# Nucleoside diphosphate kinase (Nme4), Rattus norvegicus

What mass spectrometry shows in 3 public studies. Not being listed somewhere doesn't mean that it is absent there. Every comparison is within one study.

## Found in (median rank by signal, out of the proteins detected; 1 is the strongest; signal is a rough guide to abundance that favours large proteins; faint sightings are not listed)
* testis [#2000 of 5600 (1 study)]
* kidney [#2500 of 6500 (2 studies, 1500 to 3500)]
* atrial cardiomyocytes [#3100 of 4400 (1 study)]

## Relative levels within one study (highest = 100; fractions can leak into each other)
* kidney 100, testis 60

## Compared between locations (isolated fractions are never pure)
* lung vs kidney, in Rattus norvegicus: quantified only in kidney (n=4)
* testis vs kidney, in Rattus norvegicus: 1.6-fold lower (n=4)